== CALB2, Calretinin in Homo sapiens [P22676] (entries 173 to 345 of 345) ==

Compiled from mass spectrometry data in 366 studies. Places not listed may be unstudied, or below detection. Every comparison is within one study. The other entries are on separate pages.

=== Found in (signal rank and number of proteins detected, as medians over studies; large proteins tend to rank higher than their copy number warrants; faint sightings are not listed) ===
  SK-MEL-2 cells  #3500 of 6600 (1 study)
  PC-3 cells  #4100 of 9000 (1 study)
  melanoma cells  #3700 of 7400 (1 study)
  COR-L24 cells  #4000 of 8500 (1 study)
  colorectal cancer organoids  #3500 of 6400 (1 study)
  iPSC-derived cardiac cells  #3600 of 6800 (1 study)
  colon cancer cells  #3400 of 6100 (1 study)
  A549 cells (Homo sapiens with Severe acute respiratory syndrome coronavirus 2)  #3400 of 6000 (2 studies, 2500 to 4300)
  iPSC-derived neural cells  #4000 of 8300 (1 study)
  AML cells  #3700 of 6600 (1 study)
  MRC-5 cells (Homo sapiens with Simian adenovirus Y25 with Severe acute respiratory syndrome coronavirus 2)  #3500 of 5900 (1 study)
  bone marrow mesenchymal stromal cells  #3500 of 5800 (1 study)
  SET-2 cells  #3600 of 5900 (1 study)
  MRC-5 cells  #3600 of 5900 (1 study)
  OV81.2 cells  #4000 of 7200 (1 study)
  Huh7 cells  #4000 of 7200 (1 study)
  metastatic pancreatic ductal adenocarcinoma tumor  #4000 of 7000 (1 study)
  A549 cells (Homo sapiens with Influenza A virus)  #4500 of 8800 (2 studies, 4400 to 4600)
  HT-1080 cells  #4300 of 8200 (3 studies, 3500 to 5200)
  HCCLM3 cells  #3700 of 5800 (1 study)
  A549 cells  #4200 of 7300 (10 studies, middle half 3800 to 4500)
  SaOS-2 cells  #4300 of 7000 (1 study)
  BLM cells  #4500 of 7700 (1 study)
  breast tumor  #4300 of 6700 (1 study)
  jejunal mucosa  #4400 of 6400 (1 study)
  pancreatic neuroendocrine neoplasm  #4600 of 7000 (1 study)
  SU.86.86 cells  #5000 of 7900 (1 study)
  cultured cancer cells  #5200 of 8300 (1 study)
  cholangiocytes  #5100 of 7500 (1 study)
  head and neck squamous cell carcinoma tumor  #5700 of 9200 (1 study)
  embryonic stem cells  #5800 of 9300 (2 studies, 5600 to 6000)
  induced pluripotent stem cells  #5800 of 8800 (2 studies, 5500 to 6100)
  1321N1 cells  #6400 of 11000 (1 study)
  KYSE-270 cells  #5700 of 8300 (1 study)
  HEK293 cells  #6900 of 11000 (1 study)
  D283 Med cells  #6600 of 9600 (1 study)
  SK-MEL-28 cells  #7500 of 11000 (1 study)

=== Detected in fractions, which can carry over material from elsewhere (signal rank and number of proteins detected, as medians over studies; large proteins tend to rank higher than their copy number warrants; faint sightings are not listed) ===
  retina, lysis buffer extract  #150 of 4400 (1 study)
  pancreatic cancer cell lines, culture medium  #220 of 4100 (1 study)
  MDA-MB-231 cells, culture medium  #190 of 3000 (1 study)
  hippocampus, lysis buffer extract  #280 of 4300 (1 study)
  retina, RIPA buffer extract  #300 of 4600 (1 study)
  MIA PaCa-2 cells, culture medium  #270 of 2600 (1 study)
  MHCC97L cells, culture medium  #180 of 1100 (1 study)
  iPSC-derived astrocytes, extracellular vesicles  #400 of 3600 (1 study)
  lung cancer cell lines, culture medium  #490 of 4100 (1 study)
  ascites, extracellular vesicles  #400 of 2400 (2 studies, 340 to 460)
  appendix, lysosome-enriched fraction  #410 of 2100 (1 study)
  MDA-MB-231 cells, cytosol  #640 of 4200 (1 study)
  adipocytes, culture medium  #400 of 1600 (1 study)
  hippocampus, RIPA buffer extract  #680 of 4200 (1 study)
  spinal cord, synaptoneurosomes  #910 of 5500 (1 study)
  angular gyrus, sarkosyl-insoluble fraction  #870 of 4000 (1 study)
  HCT116 cells, cytoplasm  #800 of 2700 (1 study)
  cerebral cortex, synaptoneurosomes  #1200 of 5400 (1 study)

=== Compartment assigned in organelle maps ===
  cytosol (UniProt gives synapse and cell projection)  U2OS cells, NCI-H1975 cells, SGBS adipocytes, CFBE41o- cells

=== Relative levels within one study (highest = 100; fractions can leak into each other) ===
  stomach cancer cell lines 100, pancreas cancer cell lines 53, biliary tract cancer cell lines 41, pleura cancer cell lines 40, down to haematopoietic and lymphoid cancer cell lines 11
  HCC70 cells 100, HCC1569 cells 91, HCC1954 cells 78, HCC1937 cells 60, down to LCC2 cells 18
  HCC1143 cells 100, BT-20 cells 92, HCC38 cells 64, MDA-MB-157 cells 32, down to SUM149PT cells 20
  HCC2157 cells 100, HCC1937 cells 62, MDA-MB-231 cells 43, HCC1599 cells 32, down to BT-549 cells 16
  HT-29 cells 100, RKO cells 14, induced pluripotent stem cells 6
  foreskin fibroblasts 100, embryonic stem cells 44, embryoid bodies 43
  MDA-MB-415 cells 100, HCC1937 cells 25, BT-20 cells 10, MCF7 cells 1
  HEL92.1.7 cells 100, UT-7 cells 26, SET-2 cells 6, MM6 cells 1
  COR-L24 cells 100, SU.86.86 cells 44, KYSE-270 cells 27, TT cells 25
  CAL-33 cells 100, HEK293T cells 45, Jurkat cells 28, SK-N-AS cells 20
  adipocytes 100, white adipose tissue 85, stromal vascular fraction 2
  U2OS cells 100, HCT116 cells 4, RPE1 cells 3, HEK293T cells 3
  SNU-387 cells 100, PLC/PRF/5 cells 10
  LPS141 cells 100, NCI-H2030 cells 97, NCI-H1975 cells 78, A431 cells 26, down to BLM cells 9
  pancreatic cancer cell lines culture medium 100, lung cancer cell lines culture medium 55, cancer-associated fibroblasts culture medium 39, colorectal cancer cell lines culture medium 27
  MIA PaCa-2 cells 100, SW1990 cells 64, AsPC-1 cells 46, Panc 10.05 cells 14, down to PANC-1 cells 1
  NCI-H1975 cells culture medium 100, NCI-H1437 cells culture medium 13
  MDA-MB-231 cells 100, MCF10A cells 1, BT-549 cells 1
  fractions of MDA-MB-231 cells: large extracellular vesicles 100, blebbisomes 53, motile vesicles 25, small extracellular vesicles 17

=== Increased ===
  BRAF-inhibitor-resistant A375R vs parental A375, both DMSO-treated [BRAF-inhibitor-resistant human A375R melanoma cells selected with PLX4032 vs human A375 melanoma cells]: 2-fold (n=4)
  TGS1 knockdown vs control shRNA [human acute myeloid leukaemia cells]: 2.3-fold (n=3)
  term vs second trimester gestation [extracellular vesicles isolated from human amniotic fluid]: 2.3-fold (n=6)
  SARS-CoV-2 infection (24 h) vs mock [human Calu-3 cells]: 2.2-fold (n=3)
  day 70 vs day 0 of differentiation [human cerebral organoids derived from stem cells]: 2-fold (n=4)
  day 120 vs day 0 of differentiation [human cerebral organoids derived from stem cells]: 2-fold (n=4)
  cortical organoids (IDMA medium) vs undifferentiated iPSCs [10-week cortical organoids differentiated from human induced pluripotent stem cells vs human induced pluripotent stem cells (UCLiOO017-A-1 line)]: quantified only in IDMA organoid (n=3)
  leader vs follower subpopulation [conditioned medium of human H1299 leader subpopulation cells vs conditioned medium of human H1299 follower subpopulation cells]: quantified only in Leader (n=4)
  LIN28B siRNA vs non-targeting control siRNA [human Daoy medulloblastoma cells]: 1.6-fold (n=3)
  rosiglitazone vs solvent control [adipocytes differentiated in culture from stromal vascular fraction cells of human subcutaneous adipose tissue]: 5.6-fold (n=7)
  embryoid bodies vs iPSCs [embryoid bodies differentiated from human hi12 iPSCs vs human hi12 induced pluripotent stem cells]: 1.6-fold (n=3)
  embryoid body differentiation vs undifferentiated stem cells [embryoid bodies differentiated from human HS980 embryonic stem cells vs human HS980 embryonic stem cells]: 1.3-fold (n=3)
  cerebral amyloid angiopathy vs non-demented controls (Braak 0-3) [frontal cortex tissue homogenates from human donors]: 1.8-fold (n=5)
  BRG1 knockout after 8 months vs early time point [human HCT116 colorectal cancer cells]: 1.6-fold (n=2)
  14 days on 2D polystyrene vs day 0 [CD34-positive hematopoietic stem cells from mobilized peripheral blood of healthy donors, expanded in vitro]: 4.1-fold (n=4)
  14 days on 3D PDMS scaffolds vs day 0 [CD34-positive hematopoietic stem cells from mobilized peripheral blood of healthy donors, expanded in vitro]: 5.7-fold (n=4)
  PHD2 and GSTP1 double knockout vs control [human HT29 colorectal cancer cells]: 4.2-fold (n=3)
  10 µM DUBTAC A1 (48 h) vs DMSO [human Huh7 cells]: 1.8-fold (n=3)
  replicative senescent vs proliferative [NP-40-soluble fraction of human IMR90 lung fibroblasts]: 4.3-fold (n=4)
  replicative senescent vs proliferative, both ATP-supplemented [NP-40-soluble fraction of human IMR90 lung fibroblasts]: 4.3-fold (n=4)
  replicative senescent vs proliferative [total lysate of human IMR90 lung fibroblasts]: 3.7-fold (n=4)
  Inflachromene (5 days) vs untreated [proliferative early-passage human IMR90 lung fibroblasts]: 2.9-fold (n=3)
  serum starvation (0.01% FBS, 1 day) vs complete medium [proliferative early-passage human IMR90 lung fibroblasts]: 1.8-fold (n=3)
  replicative senescent vs proliferative cells [human IMR90 lung fibroblasts]: 2-fold (n=4)
  replicative senescence vs proliferative cells [human IMR90 lung fibroblasts]: 4.1-fold (n=4)
  replicative senescence vs proliferative [human IMR90 lung fibroblasts]: 3.9-fold (n=4)
  replicative senescence vs proliferative, both treated with 8 uM Bortezomib for 4 h [human IMR90 lung fibroblasts]: 3.9-fold (n=4)
  Ngn2-induced neurons (18 days) vs hiPSCs [human hiPSC-derived Ngn2-induced neurons vs human hiPSCs]: 2.7-fold (n=2)
  day 7 of neuronal induction vs undifferentiated iPSCs [human iPSC-derived cells carrying doxycycline-inducible NGN2, cultured feeder-free]: 2.7-fold (n=3)
  day 14 of neuronal induction vs undifferentiated iPSCs [human iPSC-derived cells carrying doxycycline-inducible NGN2, cultured feeder-free]: 9.4-fold (n=3)
  pitavastatin (24 h) vs DMSO, in BRAF-inhibitor resistant cells [human K029A melanoma cells]: 1.4-fold (n=3)
  chronic BRAF-inhibitor resistant vs parental, both DMSO-treated [human K029A melanoma cells]: 5-fold (n=3)
  HOTAIRM1 shRNA knockdown vs non-target shRNA [human LN-229 glioblastoma cells stably expressing shRNA]: 1.8-fold (n=4)
  FGF2 (24 h) vs control [human MCF-7 breast cancer cells]: 4.1-fold (n=3)
  FGF4 (24 h) vs control [human MCF-7 breast cancer cells]: 3.5-fold (n=3)
  MDA-MB-231 triple-negative breast cancer cells vs non-tumorigenic MCF-10A cells [human MDA-MB-231 breast cancer cells vs human MCF-10A breast epithelial cells]: 91-fold (n=9)
  radioresistant vs parental (radiosensitive) [human MDA-MB-231 triple-negative breast cancer cells]: 4.3-fold (n=3)
  re-adherent cells vs spheroids [human epithelial ovarian cancer cells]: 1.4-fold (n=3)
  pancreatic ductal adenocarcinoma vs normal [formalin-fixed paraffin-embedded pancreas tissue from people]: quantified only in ductal adenocarcinoma (n=9)
  day 3 vs day 0 of neuronal induction, 2D culture [human ReNcell neural stem cells differentiated into neurons]: 6.4-fold (n=2)
  day 8 vs day 0 of neuronal induction, 2D culture [human ReNcell neural stem cells differentiated into neurons]: 9.2-fold (n=2)
  day 18 vs day 0 of neuronal induction, 2D culture [human ReNcell neural stem cells differentiated into neurons]: 5.9-fold (n=2)
  day 3 vs day 0 of neuronal induction, 3D culture [human ReNcell neural stem cells differentiated into neurons]: 3.7-fold (n=2); this study has 2 more such comparisons
  10-fold excess cysteine vs complete medium (24 h) [human SKBR3 cells]: 2.4-fold (n=3)
  2 days after wounding vs 1 day after wounding [full-thickness skin biopsies from leg wounds of healthy older adults]: 1.7-fold (n=14)
  abrocitinib 4 weeks vs before treatment, lesional skin [skin tape strips from adults with moderate-to-severe atopic dermatitis, abrocitinib arm]: 3-fold (n=11)
  hypoxia vs normoxia, both at pH 7.4 [human SW1222 colorectal cancer cells]: 3-fold (n=3)
  hypoxia vs normoxia, both at pH 6.4 [human SW1222 colorectal cancer cells]: 1.9-fold (n=3)
  acidic pH 6.4 vs pH 7.4, both in hypoxia [human SW1222 colorectal cancer cells]: 2.8-fold (n=3)
  semantic dementia vs non-demented controls [laser-microdissected grey matter of temporal cortex from human post-mortem brain]: 2.2-fold (n=22)
  early-onset Alzheimer's disease vs age-matched cognitively unimpaired younger controls [post-mortem middle temporal lobe grey matter from human donors]: 2.1-fold (n=11)
  temozolomide for 10 days vs untreated [human U251 glioblastoma cells under continuous temozolomide treatment]: 1.8-fold (n=5)
  temozolomide for 13 days vs untreated [human U251 glioblastoma cells under continuous temozolomide treatment]: 3-fold (n=5)
  32 °C vs 37 °C in non-silencing control cells [human U-2 OS osteosarcoma cells]: 1.6-fold (n=4)
  TBXT-inhibiting DARPin D4 vs control DARPin E3_5, both with IGFBP3 knockout [human UM-Chor1 chordoma cells expressing Cas9]: 1.5-fold (n=3)

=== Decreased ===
  gefitinib (48 h) vs untreated, both with control siRNA [human A431 epidermoid carcinoma cells]: 1.3-fold (n=3)
  dexamethasone (1 µM, 48 h) vs untreated [human A549 lung adenocarcinoma cells]: 2.2-fold (n=4)
  triple-negative breast tumor vs matched adjacent non-tumor tissue [surgically resected breast tissue from patients with triple-negative breast cancer]: 2.7-fold (n=9)
  colorectal cancer tumor vs adjacent normal tissue [colon tissue from colorectal cancer patients]: 5.4-fold (n=45)
  colorectal adenocarcinoma vs matched benign colonic mucosa [colorectal adenocarcinoma tissue of colorectal cancer patients vs colonic mucosa of colorectal cancer patients]: 2.9-fold (n=15)
  STM METTL3 inhibitor vs DMSO [cultured human cells]: 1.3-fold (n=4)
  conversion into adipocyte-like cells vs non-converted fibroblasts [normal human dermal fibroblasts cultured in vitro]: 17-fold (n=6)
  HSV-1 (MOI 1, 5 days) vs mock infection [human iPSC-derived (KOLF2.1J) neurons differentiated for 21 days]: 2.1-fold (n=3)
  basal-out suspension culture vs Matrigel culture, both in differentiation medium for 6 days [human jejunal enteroids derived from adult stem cells]: 2.9-fold (n=4)
  apical-out suspension culture vs Matrigel culture, both in differentiation medium for 6 days [human jejunal enteroids derived from adult stem cells]: 3.2-fold (n=4)
  long-term estrogen-deprived (LTED) vs parental, both serum-starved and unstimulated [human MCF7 breast cancer cells]: quantified only in parental 0 min (n=3)
  long-term estrogen-deprived (LTED) cells in their own estrogen-free medium vs parental cells in normal medium [human MCF7 breast cancer cells]: quantified only in parental (n=3)
  tamoxifen-resistant (TAMR) cells with 4-hydroxytamoxifen vs parental cells in normal medium [human MCF7 breast cancer cells]: quantified only in parental (n=3)
  long-term estrogen deprivation vs parental regular medium [human MCF7 breast cancer cells]: 5.1-fold (n=3)
  day 120 vs day 40 in hSYN1::dTomato+ neurons [hSYN1::dTomato-positive cells FACS-sorted from telencephalic organoids grown from human H9 dual reporter stem cells]: 3.2-fold (n=3)
  radioresistant OE33R vs parental radiosensitive OE33P [human OE33 oesophageal adenocarcinoma cells]: 3-fold (n=4)
  sotorasib (3 days) vs DMSO [human pancreatic ductal adenocarcinoma cells]: 5-fold (n=3)
  sotorasib (5 days) vs DMSO [human pancreatic ductal adenocarcinoma cells]: 15-fold (n=3)
  JWJ-01-306 (5 days) vs DMSO [human pancreatic ductal adenocarcinoma cells]: 1.6-fold (n=3)
  500 nM brequinar (7 days) vs DMSO [human PaTu-8902 pancreatic cancer cells]: 2.1-fold (n=3)
  5 uM brequinar (7 days) vs DMSO [human PaTu-8902 pancreatic cancer cells]: 1.4-fold (n=3)
  day 90 vs day 60 [intact dorsal forebrain-enriched telencephalic organoids grown from human H9 embryonic stem cells]: 2-fold (n=3)
  temozolomide for 21 days vs untreated [human U251 glioblastoma cells under continuous temozolomide treatment]: 2.1-fold (n=5)

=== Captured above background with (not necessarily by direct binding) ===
  IRE1α-TurboID vs V5-TurboID control, both with DMSO [streptavidin pull-downs of biotinylated proteins from human HMC-1.2 mast cell leukemia cells expressing IRE1α-TurboID vs streptavidin pull-downs of biotinylated proteins from human HMC-1.2 mast cell leukemia cells expressing V5-TurboID]: quantified only in IRE1a DMSO (n=3)
  NS2A BioID vs negative control [BioID proximity-labelled proteins from human T-REx HEK293 cells]: 7.9-fold (n=3)

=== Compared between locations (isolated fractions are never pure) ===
  primary adipocytes vs stromal vascular fraction [Homo sapiens]: 39-fold higher (n=7)
  density fraction 4 (endo-lysosomal-enriched EVs) vs fraction 1 (plasma membrane-enriched EVs) [extracellular vesicles isolated by density gradient from postmortem brain tissue of individuals with Alzheimer's disease]: 2-fold lower (n=8)
  density fraction 7 (mitochondria-enriched EVs) vs fraction 4 (endo-lysosomal-enriched EVs) [extracellular vesicles isolated by density gradient from postmortem brain tissue of individuals with Alzheimer's disease]: 2.3-fold lower (n=8)
  density fraction 8 vs fraction 1 [extracellular vesicles isolated by density gradient from postmortem brain tissue of individuals with Alzheimer's disease]: 3.4-fold lower (n=5)
  CAF secretome vs colorectal cancer cell secretome [Homo sapiens culture medium]: 1.4-fold higher (n=9)
  cortical plate vs ventricular zone [microdissected layers of human developing neocortex]: 21-fold higher (n=4, technical repeats)
  FOXJ1-positive vs FOXJ1-negative epithelium [laser-microdissected epithelial cells from human fallopian tube lesions and high-grade serous carcinoma]: 1.9-fold lower (n=25)
  foreskin fibroblasts vs H9 embryonic stem cells [Homo sapiens]: 2.3-fold higher (n=3)
  foreskin fibroblasts vs HS980 embryonic stem cells [Homo sapiens]: 1.4-fold higher (n=3)
  HT-29 cells vs iPSCs [Homo sapiens]: 17-fold higher (n=3)
  MoVes vs small EVs [extracellular vesicles from human MDA-MB-231 breast cancer cells]: 1.5-fold higher (n=3)
  hSYN1::dTomato+ neurons vs SOX2::EGFP+ progenitors at day 40 [Homo sapiens]: 3.5-fold higher (n=3)
  hSYN1::dTomato+ neurons vs SOX2::EGFP+ progenitors at day 60 [Homo sapiens]: 1.9-fold higher (n=3)
  hSYN1::dTomato+ neurons vs SOX2::EGFP+ progenitors at day 120 [Homo sapiens]: 1.7-fold lower (n=3)
  ductal organoids vs exocrine tissue [Homo sapiens]: quantified only in Ductal organoids (n=2)
  fibroblast-like synoviocytes vs mesenchymal stromal cells [Homo sapiens]: 4.1-fold lower (n=5)
  whole adipose tissue vs stromal vascular fraction [Homo sapiens]: 31-fold higher (n=7)